Title: BTBD7 (BTB/POZ domain-containing protein 7) in Homo sapiens [Q9P203]

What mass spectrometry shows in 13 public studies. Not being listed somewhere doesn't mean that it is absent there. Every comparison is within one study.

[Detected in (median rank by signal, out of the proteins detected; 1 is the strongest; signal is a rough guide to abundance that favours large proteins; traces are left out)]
- 1321N1 cells; no. 5600 of 11000 (1 study)
- K562 cells; no. 5400 of 8100 (1 study)
- D283 Med cells; no. 6400 of 9600 (1 study)
- HEK293 cells; no. 6900 of 11000 (1 study)

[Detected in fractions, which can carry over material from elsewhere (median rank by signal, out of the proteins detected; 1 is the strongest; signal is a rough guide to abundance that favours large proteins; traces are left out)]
- MCF-12F cells, mitochondria; no. 310 of 2100 (1 study)
- T47D cells, mitochondria; no. 380 of 2100 (1 study)
- MDA-MB-231 cells, mitochondria; no. 420 of 2100 (1 study)

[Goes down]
- PSTK knockout vs wild type, both treated with BSO — human HT-1080 cells — 1.5x (n=5)
- serum starvation (0.01% FBS, 1 day) vs complete medium — proliferative early-passage human IMR90 lung fibroblasts — 1.5x (n=3)
- day 1 vs day 0 of neuronal differentiation — H9 human embryonic stem cells differentiating into induced neurons by NGN2 induction — 1.4x (n=2)
- day 2 vs day 0 of neuronal differentiation — H9 human embryonic stem cells differentiating into induced neurons by NGN2 induction — 1.4x (n=2)
- day 4 vs day 0 of neuronal differentiation — H9 human embryonic stem cells differentiating into induced neurons by NGN2 induction — 1.4x (n=2)

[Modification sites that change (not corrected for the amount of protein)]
- S1119 phosphorylation (Q9P203): 10% serum (10 min) vs untreated — human cardiac myocytes (HCM) in culture — 2x lower (n=4)
- S1119 phosphorylation (Q9P203): 10% serum (10 min) vs untreated — human HaCaT cells — 1.6x lower (n=4)
- S1119 phosphorylation (Q9P203): cisplatin for 24 h vs untreated, V5-CT45 cells — human OVCAR5 ovarian cancer cells — 1.7x lower (n=4)
- S1119 phosphorylation (Q9P203): vvDD-IL2 vaccinia virus infection vs mock — human PANC-1 pancreatic carcinoma cells — 1.4x lower (n=4)
- S722 phosphorylation (Q9P203): 14H SGK inhibitor vs DMSO, both with IGF1 — human HEK293 cells — 1.5x lower (n=3)
- S794 phosphorylation (Q9P203): 10% serum (10 min) vs untreated — human cardiac myocytes (HCM) in culture — 3.1x higher (n=4)
- S794 phosphorylation (Q9P203): 10% serum (10 min) vs untreated — human ML-1 cells — 1.9x higher (n=4)
- S966 phosphorylation (Q9P203): 10% serum (10 min) vs untreated — human HaCaT cells — 7.6x lower (n=4)
- S998 phosphorylation (Q9P203): DYRK1B-SFB overexpression (doxycycline, 36 h) vs DYRK1B control line — human RPE1 epithelial cells — 1.4x lower (n=2)
- T964 phosphorylation (Q9P203): 10% serum (10 min) vs untreated — human HaCaT cells — 9.3x lower (n=4)
- T997 phosphorylation (Q9P203): MRTX1257 (24 h) vs DMSO — human NCI-H358 lung cancer cells — 1.3x lower (n=4)
- T997 phosphorylation (Q9P203): 10% serum (10 min) vs untreated — human HaCaT cells — 84x lower (n=4)
- T997 phosphorylation (Q9P203): 10% serum (10 min) vs untreated — human MIA PaCa-2 cells — 77x lower (n=4)